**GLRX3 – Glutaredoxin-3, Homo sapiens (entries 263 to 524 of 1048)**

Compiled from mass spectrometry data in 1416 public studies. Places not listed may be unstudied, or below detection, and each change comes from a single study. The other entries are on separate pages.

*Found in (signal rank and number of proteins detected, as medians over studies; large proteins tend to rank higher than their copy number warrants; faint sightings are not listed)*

- neuroblastoma cells  no. 520 of 2700 (2 studies, 300 to 720)
- blood  no. 580 of 3400 (1 study)
- intrahepatic cholangiocarcinoma cell lines  no. 510 of 2700 (1 study)
- OMM2.5 cells  no. 580 of 3400 (1 study)
- OCI-AML2 cells  no. 720 of 5200 (2 studies, 650 to 800)
- ECRF24 cells  no. 580 of 3300 (1 study)
- HepG2 cells  no. 780 of 6000 (20 studies, middle half 630 to 890)
- iPSC-derived cardiomyocytes  no. 680 of 4600 (8 studies, middle half 510 to 910)
- Caki-1 cells  no. 470 of 2200 (3 studies, 350 to 570)
- brain microvascular endothelial cells  no. 700 of 4900 (5 studies, 530 to 860)
- meibomian gland carcinoma cells  no. 620 of 3800 (1 study)
- MRC-5 cells  no. 700 of 4700 (2 studies, 570 to 820)
- fibroblasts (Homo sapiens with Human betaherpesvirus 5)  no. 840 of 6900 (1 study)
- OCI-Ly1 cells  no. 910 of 7900 (1 study)
- pericytes (Homo sapiens with Human immunodeficiency virus 1 with Severe acute respiratory syndrome coronavirus 2)  no. 820 of 6500 (1 study)
- pancreatic duct-like organoids  no. 740 of 5200 (2 studies, 660 to 810)
- SCC13 cells  no. 680 of 4400 (1 study)
- U2OS cells  no. 720 of 5000 (19 studies, middle half 620 to 1000)
- prostate cancer organoids  no. 870 of 7100 (1 study)
- Huh7 xenograft tumor (Homo sapiens with Mus musculus)  no. 680 of 4400 (1 study)
- NCI-H23 cells  no. 760 of 5400 (2 studies, 730 to 790)
- mesenchymal stem cells  no. 820 of 6300 (3 studies, 810 to 1100)
- SH-SY5Y cells  no. 870 of 7100 (16 studies, middle half 720 to 950)
- SK-MEL-28 cells  no. 870 of 7000 (2 studies, 630 to 1100)
- HMEC-1 cells  no. 600 of 3300 (1 study)
- MCF7 and T47D cells  no. 900 of 7400 (1 study)
- HepAD38 cells  no. 690 of 4400 (1 study)
- MRC-5 cells (Homo sapiens with Simian adenovirus Y25 with Severe acute respiratory syndrome coronavirus 2)  no. 800 of 5900 (1 study)
- blood serum  no. 380 of 1300 (1 study)
- RT-112 cells  no. 530 of 2600 (2 studies, 300 to 770)
- endothelial cells  no. 700 of 4300 (1 study)
- MOLM-13 cells  no. 810 of 5800 (3 studies, 360 to 920)
- tumor interstitial fluid  no. 500 of 2200 (1 study)
- Huh7 cells  no. 890 of 7000 (12 studies, middle half 640 to 1100)
- dermal lymphatic endothelial cells  no. 720 of 4600 (1 study)
- NCI-H1568 cells  no. 910 of 7200 (1 study)
- TT cells  no. 970 of 8100 (1 study)
- Calu-3 cells  no. 930 of 7400 (2 studies, 630 to 1200)
- T cells  no. 660 of 3700 (7 studies, 510 to 2500)
- LNCaP AI cells  no. 890 of 6700 (1 study)
- bone marrow reticulocytes  no. 450 of 1700 (1 study)
- HaCaT cells  no. 550 of 2500 (9 studies, middle half 250 to 720)
- iPSC-derived cardiac cells  no. 900 of 6800 (1 study)
- Huh7 cells (Homo sapiens with SARS coronavirus)  no. 880 of 6500 (1 study)
- trophectoderm stem cells  no. 600 of 3000 (1 study)
- H292 cells  no. 450 of 1700 (1 study)
- MCF7 cells  no. 710 of 4200 (36 studies, middle half 600 to 940)
- dental pulp stem cells  no. 720 of 4400 (1 study)
- AsPC-1 cells  no. 690 of 4000 (3 studies, 300 to 920)
- OE33 cells  no. 740 of 4600 (2 studies, 570 to 920)
- UMRC-2 cells  no. 540 of 2400 (1 study)
- ChiPS4 cells  no. 690 of 3900 (1 study)
- EOL-1 cells  no. 850 of 5900 (1 study)
- HT-1080 cells  no. 780 of 5000 (5 studies, 360 to 1100)
- HFF-1 cells (Homo sapiens with Human betaherpesvirus 5)  no. 790 of 5100 (1 study)
- limbal epithelial stem cells  no. 710 of 4100 (1 study)
- enteroids  no. 890 of 6300 (1 study)
- 1BR3-hTERT cells  no. 960 of 7400 (1 study)
- DKFZ-BT40 cells  no. 840 of 5600 (1 study)
- WM239A cells  no. 950 of 7200 (1 study)
- Purkinje cells  no. 660 of 3400 (1 study)
- pancreatic stellate cells  no. 730 of 4200 (1 study)
- fibroblasts (Homo sapiens with Murine respirovirus)  no. 970 of 7300 (1 study)
- medulloblastoma tumor  no. 1000 of 8300 (1 study)
- induced neurons  no. 870 of 5900 (5 studies, 820 to 1400)
- colon cancer cells  no. 890 of 6100 (1 study)
- NUGC cells  no. 540 of 2200 (1 study)
- CFPAC-1 cells  no. 530 of 2200 (2 studies, 480 to 580)
- luminal progenitor cells  no. 870 of 5800 (1 study)
- KMS-34 cells  no. 780 of 4700 (1 study)
- H1688 cells  no. 530 of 2200 (1 study)
- RPMI-8226 cells  no. 900 of 6200 (2 studies, 440 to 1400)
- liver sinusoidal endothelial cells  no. 950 of 6800 (1 study)
- PeTa cells  no. 700 of 3700 (1 study)
- TIG-3 cells  no. 940 of 6700 (1 study)
- iPSC-derived endothelial cells  no. 950 of 6700 (1 study)
- BE(2)-C cells  no. 860 of 5400 (2 studies, 730 to 980)
- interventricular septum  no. 860 of 5400 (1 study)
- SCC-25 cells  no. 660 of 3300 (1 study)
- SiHa cells (Homo sapiens with Human papillomavirus type 16)  no. 730 of 3900 (1 study)
- AC16 cells (Homo sapiens with Severe acute respiratory syndrome coronavirus 2)  no. 770 of 4400 (1 study)
- RPTEC/TERT1 cells  no. 670 of 3300 (2 studies, 560 to 780)
- Flp-In T-REx 293 cells  no. 1100 of 8300 (1 study)
- 22Rv1 cells  no. 840 of 5100 (8 studies, middle half 710 to 1200)
- medulloblastoma  no. 1000 of 7700 (2 studies, 1000 to 1100)
- embryoid bodies  no. 1000 of 7200 (1 study)
- LM2 cells  no. 1000 of 7400 (1 study)
- SK-BR-3 cells  no. 880 of 5600 (3 studies, 860 to 1700)
- bronchial epithelial cells  no. 800 of 4600 (2 studies, 470 to 1100)
- neuroepithelial stem cells  no. 670 of 3200 (1 study)
- bladder cancer cell lines  no. 830 of 4900 (1 study)
- KG-1a cells  no. 920 of 6000 (1 study)
- SW48 cells  no. 690 of 3400 (1 study)
- WaGa cells (Homo sapiens with Merkel cell polyomavirus)  no. 770 of 4200 (1 study)
- HFFF-TERT fibroblasts (Homo sapiens with Vaccinia virus)  no. 990 of 6900 (2 studies, 390 to 1600)
- jejunal enteroids  no. 980 of 6700 (1 study)
- glioblastoma cells  no. 850 of 5000 (6 studies, 490 to 1800)
- HMy2.C1R cells  no. 1100 of 7700 (1 study)
- bone marrow mesenchymal progenitor cells  no. 700 of 3500 (1 study)
- cerebral organoids  no. 880 of 5400 (9 studies, middle half 820 to 980)
- THP-1 cells  no. 800 of 4400 (19 studies, middle half 660 to 1200)
- activated CD4+ T cells  no. 710 of 3400 (1 study)
- UPMD2 cells  no. 690 of 3200 (1 study)
- SNU-387 cells  no. 970 of 6300 (2 studies, 590 to 1400)
- HFFF-TERT fibroblasts  no. 1000 of 6900 (2 studies, 400 to 1600)
- Expi293F cells  no. 710 of 3400 (1 study)
- OE19 cells  no. 700 of 3200 (1 study)
- HFF-1 cells  no. 840 of 4700 (4 studies, 510 to 1200)
- iPSC-derived dopaminergic neurons  no. 1200 of 8800 (1 study)
- MCF10A cells  no. 720 of 3400 (11 studies, middle half 480 to 1100)
- KARPAS-45 cells  no. 710 of 3400 (1 study)
- BJ-5ta cells  no. 990 of 6400 (1 study)
- RERF-LC-KJ cells  no. 710 of 3300 (1 study)
- glioma stem cells  no. 1000 of 7000 (3 studies, 540 to 2200)
- coronary artery endothelial cells  no. 780 of 3900 (4 studies, 400 to 1000)
- Hs68 cells  no. 420 of 1200 (1 study)
- OKF6/TERT1 cells  no. 800 of 4100 (1 study)
- prostate tumor orthograft (Homo sapiens with Mus musculus)  no. 680 of 3000 (1 study)
- skin organoid epidermis  no. 1100 of 7100 (1 study)
- leukemic stem/progenitor cells  no. 1100 of 7800 (1 study)
- pericytes  no. 1000 of 6500 (1 study)
- transplanted colon organoids  no. 860 of 4700 (1 study)
- MDA-MB-231 cells  no. 810 of 4200 (39 studies, middle half 680 to 1200)
- SUIT-2.028 cells  no. 530 of 1700 (1 study)
- DKFZ-BT66 cells  no. 960 of 5700 (1 study)
- HPAC cells  no. 620 of 2400 (3 studies, 480 to 850)
- placenta barrier model  no. 1100 of 7000 (1 study)
- colon goblet cells  no. 1100 of 6800 (1 study)
- ML-2 cells  no. 970 of 5800 (1 study)
- gingival fibroblasts (Homo sapiens with Human alphaherpesvirus 1)  no. 920 of 5200 (1 study)
- A549 cells (Homo sapiens with Human adenovirus C serotype 5)  no. 960 of 5600 (1 study)
- stem cell-derived cardiomyocyte aggregates  no. 810 of 4000 (1 study)
- testis  no. 800 of 3900 (2 studies, 670 to 930)
- SW1990 cells  no. 1100 of 7000 (1 study)
- HPAF-II cells  no. 670 of 2700 (3 studies, 630 to 910)
- mobilized peripheral blood CD34+ cells  no. 1200 of 8300 (1 study)
- hCMEC/D3 cells  no. 970 of 5500 (2 studies, 560 to 1400)
- SU.86.86 cells  no. 1200 of 7900 (1 study)
- RD cells (Homo sapiens with Enterovirus A71)  no. 670 of 2600 (1 study)
- ovarian tumor  no. 1100 of 7300 (3 studies, 1100 to 1400)
- HPNE cells  no. 940 of 4900 (1 study)
- iPSC-derived macrophages  no. 900 of 4500 (4 studies, 550 to 1100)
- MKN45 cells  no. 660 of 2400 (1 study)
- KM12L4a cells  no. 1000 of 5600 (1 study)
- primary hepatocytes  no. 940 of 4900 (3 studies, 640 to 1500)
- DAOY cells  no. 1000 of 5900 (2 studies, 510 to 1600)
- SEM cells  no. 1200 of 8100 (1 study)
- OCI-AML3 cells  no. 890 of 4300 (3 studies, 610 to 950)
- fibroblasts  no. 1000 of 5700 (6 studies, 680 to 1600)
- THP-1 macrophages (Homo sapiens with Vaccinia virus)  no. 1200 of 7200 (1 study)
- dermal fibroblasts  no. 1000 of 5300 (10 studies, middle half 530 to 1200)
- prostate cancer cells  no. 1100 of 7100 (3 studies, 850 to 1900)
- THP-1 cells (Homo sapiens with Mycobacterium marinum)  no. 750 of 3100 (1 study)
- NCI-H1650 cells  no. 790 of 3300 (1 study)
- H4 cells  no. 980 of 5100 (1 study)
- BT40 cells  no. 940 of 4600 (1 study)
- MOLT-4 cells  no. 1000 of 5600 (2 studies, 480 to 1600)
- LOUCY cells  no. 830 of 3600 (1 study)
- coronary artery smooth muscle cells  no. 830 of 3600 (2 studies, 770 to 880)
- THP-1 macrophages  no. 960 of 4800 (9 studies, middle half 740 to 1200)
- LM3 cells  no. 1000 of 5300 (1 study)
- heart left ventricle  no. 1000 of 5500 (3 studies, 940 to 1600)
- SUP-T1 cells  no. 720 of 2700 (2 studies, 650 to 790)
- hepatic progenitor cells  no. 810 of 3400 (1 study)
- skin fibroblasts  no. 890 of 4100 (9 studies, middle half 770 to 1200)
- C-28/I2 cells  no. 870 of 3800 (1 study)
- pluripotent stem cell-derived neurons  no. 900 of 4100 (1 study)
- monocyte-derived macrophages  no. 990 of 5000 (8 studies, middle half 440 to 1300)
- cardiac organoids  no. 1000 of 5200 (2 studies)
- IMR-90 cells  no. 1200 of 7500 (1 study)
- head and neck squamous cell carcinoma tumor  no. 1400 of 9200 (1 study)
- Ewing sarcoma cells  no. 1200 of 7300 (1 study)
- SW1710 cells  no. 710 of 2500 (1 study)
- AML cells  no. 1100 of 5800 (4 studies, 510 to 2500)
- CD4+ T cells  no. 1000 of 5200 (4 studies, 610 to 3000)
- CD8+ T cell clones  no. 760 of 2800 (1 study)
- esophageal epithelium  no. 710 of 2500 (1 study)
- sperm  no. 730 of 2600 (9 studies, middle half 530 to 930)
- peripheral blood mononuclear cells  no. 1100 of 5900 (5 studies, 800 to 1400)
- sonicate fluid  no. 460 of 1000 (1 study)
- AML blasts  no. 1100 of 5800 (2 studies, 530 to 1700)
- KGN cells  no. 920 of 4100 (3 studies, 570 to 1000)
- PEER cells  no. 840 of 3400 (1 study)
- HLE-B3 cells  no. 990 of 4600 (1 study)
- MDA-MB-468 cells  no. 1100 of 5600 (5 studies, 780 to 1700)
- Huh7 cells (Homo sapiens with MERS coronavirus)  no. 1200 of 6900 (1 study)
- HSC-6 cells  no. 830 of 3200 (1 study)
- BEAS-2B cells  no. 730 of 2500 (3 studies, 680 to 1200)
- granulosa cells  no. 920 of 4000 (4 studies, 850 to 1000)
- iPSC-derived astrocytes (Homo sapiens with JC polyomavirus)  no. 1300 of 7600 (1 study)
- HCCLM3 cells  no. 1100 of 5800 (1 study)
- LNCaP-abl cells  no. 640 of 1900 (1 study)
- synovial fibroblasts  no. 940 of 4100 (2 studies, 860 to 1000)
- HCT116 cells  no. 1100 of 5300 (33 studies, middle half 930 to 1300)
- liver metastasis  no. 1200 of 7000 (1 study)
- mature monocyte-derived dendritic cells (Homo sapiens with human herpesvirus 1)  no. 910 of 3800 (1 study)
- MAST109 cells  no. 1400 of 8700 (1 study)
- HCA2 fibroblasts  no. 660 of 2000 (1 study)
- LN-229 cells  no. 660 of 2000 (2 studies, 590 to 720)
- iPSC-derived astrocytes  no. 1200 of 6800 (4 studies, 370 to 2000)
- CCRF-CEM cells  no. 900 of 3600 (1 study)
- gastric cancer cell lines  no. 1300 of 7500 (1 study)
- cervical squamous cell carcinoma cells  no. 1200 of 6300 (1 study)
- MCF7-TR cells  no. 840 of 3100 (1 study)
- memory T cells  no. 1100 of 5500 (1 study)
- colorectal tumor  no. 960 of 4000 (5 studies, 620 to 1000)
- cardiac fibroblasts  no. 860 of 3200 (2 studies, 610 to 1100)
- PC-3 and PC-3M cells  no. 780 of 2600 (1 study)
- Mast97 cells  no. 1400 of 8700 (1 study)
- myoblasts (Homo sapiens with Zika virus)  no. 870 of 3300 (1 study)
- KURAMOCHI cells  no. 1100 of 5100 (1 study)
- BxPC-3 cells  no. 880 of 3300 (3 studies, 650 to 880)
- CD8+ CAR-T cells  no. 1200 of 6400 (1 study)
- WI-38 cells  no. 780 of 2500 (1 study)
- MOLT-16 cells  no. 900 of 3400 (1 study)
- SK-HEP-1 cells  no. 940 of 3600 (1 study)
- naive B cells  no. 890 of 3300 (2 studies, 700 to 1100)
- CD4+CCR6+ T cells  no. 1100 of 5000 (1 study)
- SK-MEL-239 cells  no. 1100 of 4700 (1 study)
- blood platelets  no. 800 of 2600 (4 studies, 660 to 1200)
- Capan-2 cells  no. 770 of 2400 (3 studies, 520 to 1700)
- astrocytes (Homo sapiens with Severe acute respiratory syndrome coronavirus 2)  no. 1200 of 5600 (1 study)
- CuFi-5 cells  no. 960 of 3700 (1 study)
- lung tumor  no. 1100 of 4700 (5 studies, 460 to 2000)
- HSB-2 cells  no. 910 of 3300 (1 study)
- 143B cells  no. 1100 of 4500 (1 study)
- frontal lobe  no. 870 of 3000 (1 study)
- Burkitt lymphoma tumor  no. 1100 of 4900 (1 study)
- WM-266-4 cells  no. 790 of 2500 (1 study)
- C1R cells  no. 760 of 2200 (1 study)
- brain organoids (Homo sapiens with Oropouche virus)  no. 1200 of 5200 (1 study)
- choroid plexus organoids  no. 1300 of 6300 (1 study)
- hepatocyte-like cells  no. 920 of 3300 (1 study)
- tumor  no. 1300 of 6200 (1 study)
- lymph node perfusate  no. 620 of 1500 (1 study)
- ME-1 cells  no. 1200 of 5800 (1 study)
- LX-2 cells  no. 1400 of 7300 (2 studies, 1300 to 1400)
- SK-N-SH cells (Homo sapiens with Japanese encephalitis virus)  no. 920 of 3200 (1 study)
- jejunal mucosa  no. 1300 of 6400 (1 study)
- GP2d cells  no. 1300 of 6200 (1 study)
- KCNR cells  no. 1500 of 8700 (1 study)
- P12-ICHIKAWA cells  no. 940 of 3300 (1 study)
- Tig120 fibroblasts  no. 970 of 3500 (1 study)
- jejunal enterocytes  no. 1300 of 6200 (1 study)
- bone marrow mesenchymal stem cells  no. 1000 of 4000 (3 studies, 660 to 2200)
- subcutaneous adipose tissue  no. 1000 of 3900 (3 studies, 780 to 1200)
- anterior lens capsule  no. 1200 of 5500 (1 study)
- hepatocyte spheroids  no. 930 of 3200 (3 studies, 580 to 1100)
- mature monocyte-derived dendritic cells (Homo sapiens with human herpesvirus 2)  no. 1000 of 3800 (1 study)
- colon organoids  no. 960 of 3300 (3 studies, 660 to 1100)
- telencephalic organoids  no. 1300 of 5900 (1 study)
- gingival crevicular fluid (Homo sapiens with microbial community)  no. 820 of 2500 (1 study)
- SK-N-SH cells (Homo sapiens with West Nile virus)  no. 940 of 3200 (1 study)
- naive T cells  no. 1200 of 5400 (1 study)
- Huh7 cells (Homo sapiens with Poliovirus)  no. 700 of 1800 (1 study)
- lung adenocarcinoma cells  no. 1400 of 7100 (2 studies, 940 to 1900)
- GSC456 glioblastoma stem cells  no. 1400 of 7000 (1 study)
- HFFF2 cells  no. 1400 of 6700 (1 study)
- NCI-H292 cells  no. 760 of 2000 (1 study)
- NALM-6 cells  no. 1500 of 8100 (1 study)
- HPB-ALL cells  no. 960 of 3200 (1 study)
- HMC3 cells  no. 1500 of 8100 (2 studies, 860 to 2200)